== CBS Cystathionine beta-synthase in Homo sapiens [P35520] (entries 1 to 209 of 627) ==

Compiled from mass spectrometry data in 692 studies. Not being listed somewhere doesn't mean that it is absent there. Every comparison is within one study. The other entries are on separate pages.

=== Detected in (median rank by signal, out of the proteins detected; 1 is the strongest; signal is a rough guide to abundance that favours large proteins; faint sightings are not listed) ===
H9 embryonic stem cells | #150 of 4600 (1 study)
NT2-D1 cells | #180 of 4800 (1 study)
VCaP cells | #360 of 6300 (2 studies, 320 to 400)
A549-ACE2 cells | #370 of 5100 (1 study)
A549-ACE2 cells (Homo sapiens with Severe acute respiratory syndrome coronavirus 2) | #390 of 5200 (1 study)
Hep3B2.1-7 cells | #460 of 6600 (1 study)
induced pluripotent stem cells | #520 of 7200 (19 studies, middle half 370 to 690)
primary hepatocytes | #430 of 4900 (3 studies, 290 to 470)
hepatocytes | #380 of 3500 (7 studies, 300 to 610)
hESC-derived organoids | #540 of 7200 (1 study)
KCNR cells | #610 of 8700 (1 study)
H460 cells | #540 of 6500 (1 study)
MDA-MB-468 cells | #510 of 5600 (5 studies, 490 to 2600)
embryonic stem cells | #600 of 7100 (6 studies, 370 to 810)
SaOS-2 cells | #530 of 5400 (2 studies, 520 to 540)
IMR-32 cells | #410 of 3200 (1 study)
MKL-1 cells (Homo sapiens with Merkel cell polyomavirus) | #460 of 3900 (1 study)
iPSC-derived cardiac cells | #620 of 6800 (1 study)
A2780 cells | #600 of 6100 (4 studies, 400 to 1300)
liver | #540 of 4800 (17 studies, middle half 390 to 620)
Huh7 xenograft tumor (Homo sapiens with Mus musculus) | #520 of 4400 (1 study)
SH-SY5Y cells | #660 of 7000 (13 studies, middle half 570 to 1200)
SK-N-BE(2)-C cells | #550 of 4700 (1 study)
Mast97 cells | #750 of 8700 (1 study)
OVSAHO cells | #570 of 5000 (1 study)
CHP-212 cells | #350 of 1900 (1 study)
H4 neuroglioma cells | #500 of 3500 (1 study)
ChiPS4 cells | #530 of 3900 (1 study)
hepatocyte spheroids | #480 of 3200 (3 studies, 400 to 750)
cerebellum | #510 of 3500 (4 studies, 420 to 690)
embryoid bodies | #740 of 7200 (1 study)
A1847 cells | #580 of 4400 (1 study)
K562 cells | #660 of 5700 (21 studies, middle half 520 to 800)
HAP1 cells | #740 of 7000 (11 studies, middle half 540 to 840)
NT2 cells | #690 of 6100 (2 studies, 310 to 1100)
brain endothelial cells | #820 of 8500 (1 study)
HEK293T cells (Homo sapiens with Severe acute respiratory syndrome coronavirus 2) | #650 of 5200 (1 study)
stem cell-derived cerebral organoids | #680 of 5600 (1 study)
293T cells (Homo sapiens with Severe acute respiratory syndrome coronavirus 2) | #800 of 7600 (1 study)
iPSC-derived cardiomyocyte differentiation culture | #610 of 4400 (1 study)
ACH-3P cells | #470 of 2600 (1 study)
HEK293T cells | #680 of 5200 (47 studies, middle half 420 to 1200)
cholangiocytes | #820 of 7500 (1 study)
KMS-34 cells | #650 of 4700 (1 study)
293T cells | #710 of 5400 (2 studies, 620 to 790)
HUVEC-CS cells | #760 of 5900 (1 study)
SK-N-BE(2) cells (Homo sapiens with Human alphaherpesvirus 3) | #740 of 5600 (1 study)
LGG275 astrocytoma cells | #720 of 5300 (1 study)
JJN-3 cells | #920 of 8400 (1 study)
SK-N-BE(2) cells | #810 of 6600 (2 studies, 690 to 930)
liver spheroids | #620 of 3700 (2 studies, 340 to 900)
MAST109 cells | #960 of 8700 (1 study)
H4 cells | #740 of 5100 (1 study)
LP-1 cells | #930 of 8100 (1 study)
LUHMES cells | #730 of 4700 (2 studies, 600 to 870)
prostate cancer cells | #1100 of 9600 (1 study)
HEK293T cells (Homo sapiens with Human immunodeficiency virus 2) | #310 of 810 (1 study)
WaGa cells (Homo sapiens with Merkel cell polyomavirus) | #710 of 4200 (1 study)
pancreatic islets | #750 of 4700 (1 study)
Huh-7 Lunet cells | #580 of 2700 (1 study)
aortic endothelial cells | #1000 of 8600 (1 study)
iPS cells | #650 of 3400 (5 studies, 470 to 830)
pluripotent stem cells | #860 of 5600 (1 study)
LNCaP cells | #910 of 6100 (6 studies, 610 to 2100)
Ramos cells | #970 of 6700 (2 studies, 960 to 970)
NLF cells | #710 of 3600 (1 study)
MO3.13 cells | #530 of 1800 (4 studies, 140 to 840)
BT40 cells | #850 of 4600 (1 study)
Huh7 cells (Homo sapiens with MERS coronavirus) | #1000 of 6900 (1 study)
urothelial cells | #1100 of 7500 (1 study)
neuroblastoma cells | #670 of 2700 (2 studies, 500 to 840)
Purkinje cells | #750 of 3400 (1 study)
NBL-S cells | #810 of 3900 (1 study)
Huh7 cells (Homo sapiens with Severe acute respiratory syndrome coronavirus 2) | #1000 of 5900 (2 studies, 640 to 1400)
2102Ep cells | #760 of 3200 (1 study)
OCI-AML3 cells | #890 of 4300 (3 studies, 680 to 1400)
urothelial cells (Homo sapiens with BK polyomavirus) | #1200 of 7500 (1 study)
iPSC-derived astrocytes (Homo sapiens with JC polyomavirus) | #1200 of 7600 (1 study)
naive pluripotent stem cells | #910 of 4300 (1 study)
RMG-1 cells | #710 of 2500 (1 study)
SiHa cells (Homo sapiens with Human papillomavirus type 16) | #890 of 3900 (1 study)
lung endothelial cells | #1300 of 8500 (1 study)
KG-1 cells | #1100 of 6000 (1 study)
PeTa cells | #870 of 3700 (1 study)
liver endothelial cells | #1300 of 8400 (1 study)
COR-L24 cells | #1400 of 8500 (1 study)
LNCaP AI cells | #1200 of 6700 (1 study)
OV81.2 cells | #1300 of 7200 (1 study)
HEK293 cells | #1200 of 5900 (48 studies, middle half 760 to 2100)
92-1 cells | #820 of 2900 (1 study)
BT-20 cells | #1200 of 6000 (2 studies, 1100 to 1300)
NIH:OVCAR-3 cells | #1100 of 4900 (1 study)
OVCAR-8 cells | #1200 of 6000 (3 studies, 840 to 1500)
trophoblast stem cells | #1100 of 5200 (2 studies)
THP-1 cells (Homo sapiens with Semliki Forest virus) | #1100 of 4900 (1 study)
MD55A3 cells | #1400 of 7700 (1 study)
Huh7 cells (Homo sapiens with SARS coronavirus) | #1300 of 6500 (1 study)
MCF-7 cells | #1100 of 5000 (27 studies, middle half 980 to 1600)
BE(2)-C cells | #940 of 3500 (1 study)
bone marrow mesenchymal stromal cells | #1200 of 5800 (1 study)
CaOV3 cells | #1200 of 5000 (1 study)
KBM-7 cells | #1500 of 7500 (1 study)
HD-MB03 cells | #1100 of 4300 (2 studies, 950 to 1300)
frontal cortex | #1300 of 5500 (2 studies, 1100 to 1500)
neural progenitor cells | #1100 of 4000 (4 studies, 730 to 2000)
Hs 578T cells | #1300 of 5600 (2 studies, 1200 to 1400)
pancreatic duct-like organoids | #1200 of 5200 (2 studies, 780 to 1700)
PSN1 cells | #1700 of 8900 (1 study)
143B cells | #1200 of 4500 (1 study)
iPSC-derived neural stem cells (Homo sapiens with Zika virus) | #680 of 1500 (1 study)
HEK293T cells (Homo sapiens with Human immunodeficiency virus 1) | #530 of 890 (1 study)
MUTZ-3 cells | #1200 of 4200 (1 study)
cerebral organoids | #1300 of 5400 (5 studies, 550 to 3100)
DKFZ-BT40 cells | #1400 of 5600 (1 study)
neural stem cell spheroids | #930 of 2600 (1 study)
pancreatic stellate cells | #1200 of 4200 (1 study)
bile | #820 of 2000 (2 studies, 630 to 1000)
RPMI-8226 cells | #1400 of 6200 (2 studies, 820 to 2100)
SK-N-SH cells (Homo sapiens with Japanese encephalitis virus) | #1100 of 3200 (1 study)
IGROV1 cells | #1300 of 5200 (1 study)
kidney tubular epithelial cells | #1800 of 9200 (1 study)
tumor pericytes | #1400 of 5600 (1 study)
iPSC-derived cardiomyocytes | #1300 of 4900 (4 studies, 580 to 2100)
Huh7 cells | #1600 of 7200 (8 studies, middle half 1300 to 1900)
LPS141 cells | #1700 of 8200 (1 study)
trophectoderm-like cells | #1800 of 8600 (1 study)
SET-2 cells | #1500 of 5900 (1 study)
OCI-Ly1 cells | #1700 of 7900 (1 study)
SU-DIPGXIII cells | #990 of 2600 (1 study)
aortic smooth muscle cells | #1400 of 5300 (1 study)
hippocampus | #1400 of 5300 (1 study)
kidney endothelial cells | #1800 of 8500 (1 study)
HEL cells | #1400 of 5500 (1 study)
dental pulp stem cells | #1300 of 4400 (1 study)
foreskin fibroblasts | #1700 of 7200 (1 study)
SK-N-SH cells | #1100 of 3300 (1 study)
induced hepatocytes | #1500 of 5900 (1 study)
mesenchymal stem cells | #1600 of 6300 (3 studies, 1400 to 2300)
22Rv1 cells | #1400 of 5200 (7 studies, 760 to 2200)
SK-N-SH cells (Homo sapiens with West Nile virus) | #1200 of 3200 (1 study)
iPSC-derived midbrain progenitor cells | #1700 of 6700 (1 study)
MIA PaCa-2 cells | #1500 of 5200 (10 studies, middle half 940 to 1600)
fibroblasts (Homo sapiens with human cytomegalovirus) | #1700 of 6600 (1 study)
HFFF-TERT fibroblasts (Homo sapiens with human cytomegalovirus) | #1600 of 5800 (1 study)
SEM cells | #1900 of 8100 (1 study)
lentoid bodies | #2000 of 8700 (1 study)
frontal lobe | #1200 of 3000 (1 study)
prostate tumor orthograft (Homo sapiens with Mus musculus) | #1200 of 3000 (1 study)
MEG-01 cells | #1800 of 7300 (2 studies, 1000 to 2600)
NCI-H1568 cells | #1800 of 7200 (1 study)
colon goblet cells | #1800 of 6800 (1 study)
brainstem organoids | #1200 of 3000 (1 study)
exocrine pancreas | #1800 of 6700 (1 study)
induced neurons | #1900 of 7600 (3 studies, 910 to 4000)
cerebral cortex | #1600 of 5500 (4 studies, 1300 to 2300)
pluripotent stem cell-derived neurons | #1400 of 4100 (1 study)
skin fibroblasts | #1500 of 4600 (4 studies, 1000 to 2300)
bone marrow stromal stem cells | #1300 of 3700 (1 study)
pancreatic cancer cells | #1700 of 6300 (3 studies, 1300 to 3700)
MKN cells | #1000 of 2200 (1 study)
cytotrophoblast progenitor cells | #1200 of 2900 (1 study)
THP-1 cells | #1600 of 5100 (15 studies, middle half 1100 to 2600)
iPSC-derived dopaminergic neurons | #2100 of 8800 (1 study)
iPSC-derived endothelial cells | #1800 of 6700 (1 study)
perirhinal cortex | #1600 of 4900 (1 study)
mammary epithelial and breast cancer cell lines | #1500 of 4300 (1 study)
hepatocyte-like cells | #1300 of 3300 (1 study)
CA1 region of hippocampus | #1700 of 5300 (1 study)
OVCAR-3 cells | #2200 of 8700 (2 studies, 1700 to 2700)
HEK293 Flp-In cells | #2200 of 8400 (1 study)
OE19 cells | #1300 of 3200 (1 study)
colon organoids | #2000 of 7500 (1 study)
T-REx-293 cells | #2000 of 7100 (2 studies, 1900 to 2000)
iPSC-derived cortical neurons | #1800 of 5500 (2 studies, 1200 to 2300)
iPSC-derived neurons | #2000 of 6800 (6 studies, 550 to 2300)
SK-MEL-239 cells | #1600 of 4700 (1 study)
iPSC-derived myoblasts | #1800 of 5700 (1 study)
telencephalic organoids | #1900 of 5900 (1 study)
MDA-MB-415 cells | #1600 of 4000 (1 study)
SK-HEP-1 cells | #1500 of 3600 (1 study)
cerebellar cortex | #940 of 1500 (1 study)
bone marrow mesenchymal progenitor cells | #1400 of 3500 (1 study)
HepaRG cells | #1200 of 2200 (2 studies)
UPMM3 cells | #1400 of 3200 (1 study)
DU145 cells | #1900 of 6200 (2 studies, 1800 to 2100)
prefrontal cortex | #1800 of 5100 (2 studies, 600 to 2900)
KYSE-270 cells | #2300 of 8300 (1 study)
HFFF2 cells | #2000 of 6700 (1 study)
WM-266-4 cells | #1200 of 2500 (1 study)
OCI-AML5 cells | #1900 of 5900 (1 study)
Ishikawa cells | #1900 of 5400 (2 studies, 1300 to 2400)
renal proximal tubular epithelial cells (Homo sapiens with BK polyomavirus) | #2200 of 7500 (1 study)
patient-derived glioblastoma cells | #1600 of 4100 (1 study)
U2OS cells | #2000 of 5900 (14 studies, middle half 1800 to 2400)
HFFF2 cells (Homo sapiens with Human betaherpesvirus 5) | #2100 of 6800 (1 study)
cardiac endothelial cells | #2400 of 8400 (1 study)
UPMM2 cells | #1400 of 3000 (1 study)
renal proximal tubular epithelial cells | #2200 of 7500 (1 study)
olfactory bulb | #1400 of 3000 (2 studies, 1300 to 1500)
iPSC-derived neural stem cells | #1000 of 1500 (1 study)
NCI-H1650 cells | #1500 of 3300 (1 study)
germinal vesicle oocytes | #2000 of 6000 (1 study)
SeAx cells | #1500 of 3500 (1 study)
stem cell-derived cardiomyocyte aggregates | #1700 of 4000 (1 study)
HT-1080 cells | #2400 of 8500 (2 studies, 890 to 4000)
451Lu cells | #1700 of 4000 (1 study)
double-positive cells | #2000 of 5800 (1 study)
cortical plate | #1400 of 2600 (1 study)
hTERT RPE-1 cells | #2100 of 6100 (2 studies, 1700 to 2500)